Title: Collagenase plus benzonase versus untreated rat precision-cut liver slices after 24 h culture

Rat precision-cut liver slices were cultured for 24 h either untreated or with 2 mg/mL collagenase together with 50 U/mL benzonase. Collagenase breaks down collagen in the extracellular matrix, and benzonase is a nonspecific nuclease that degrades DNA and RNA outside the cells. The combination was tested as a way to free extracellular vesicles from tissue for isolation.

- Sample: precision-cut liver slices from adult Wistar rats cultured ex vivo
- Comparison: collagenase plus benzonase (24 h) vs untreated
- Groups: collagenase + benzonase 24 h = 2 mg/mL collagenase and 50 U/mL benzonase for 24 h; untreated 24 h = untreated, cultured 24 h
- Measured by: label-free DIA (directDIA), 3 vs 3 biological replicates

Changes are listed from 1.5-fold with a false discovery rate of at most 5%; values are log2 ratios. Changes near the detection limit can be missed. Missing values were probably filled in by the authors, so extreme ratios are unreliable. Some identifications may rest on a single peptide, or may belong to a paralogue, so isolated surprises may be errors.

Of 1688 proteins compared, 1 was higher and 18 lower in “collagenase + benzonase 24 h” than in “untreated 24 h”.

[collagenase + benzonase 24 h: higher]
- Ndufs1 – NADH-ubiquinone oxidoreductase 75 kDa subunit, mitochondrial [Q66HF1]: +0.6, 3/3 agree

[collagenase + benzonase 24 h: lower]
- Tinagl1 – Tubulointerstitial nephritis antigen-like [Q9EQT5]: -2.4, 3/3 agree
- Col1a2 – Collagen alpha-2(I) chain [P02466]: -2.1, 3/3 agree
- Fgb – Fibrinogen beta chain [P14480]: -2.0, 3/3 agree
- Fga – Fibrinogen alpha chain [P06399]: -2.0, 3/3 agree
- Col1a1 – Collagen alpha-1(I) chain [P02454]: -1.8, 3/3 agree
- Bgn – Biglycan [P47853]: -1.6, 3/3 agree
- Fn1 – Fibronectin [P04937]: -1.6, 3/3 agree
- Fgl1 – Fibrinogen-like protein 1 [Q5M8C6]: -1.6, 3/3 agree
- Fgg – Fibrinogen gamma chain [P02680]: -1.5, 3/3 agree
- Clu – Clusterin [P05371]: -1.4, 3/3 agree
- Rbmxl1/Rbmxrtl – RNA binding motif protein, X-linked-like-1 [D4AE41]: -1.3, 3/3 agree
- Khsrp – Far upstream element-binding protein 2 [Q99PF5]: -1.2, 3/3 agree
- Matr3 – Matrin-3 [P43244]: -1.0, 3/3 agree
- Orm1 – Alpha-1-acid glycoprotein [P02764]: -0.9, 3/3 agree
- Cyp2c7 – Cytochrome P450 2C7 [P05179]: -0.8, 3/3 agree
- Sdc4 – Syndecan-4 [P34901]: -0.7, 3/3 agree
- Rps5 – Small ribosomal subunit protein uS7 [P24050]: -0.7, 3/3 agree
- Rps14 – Small ribosomal subunit protein uS11 [P13471]: -0.6, 3/3 agree

The proteins that fall are mainly extracellular matrix and plasma proteins: type I collagen, fibronectin, biglycan, TINAGL1 and the fibrinogen chains, plus clusterin and alpha-1-acid glycoprotein. Two small ribosomal subunit proteins and the RNA-binding proteins KHSRP and matrin-3 also decrease. A mitochondrial complex I subunit, NDUFS1, increases.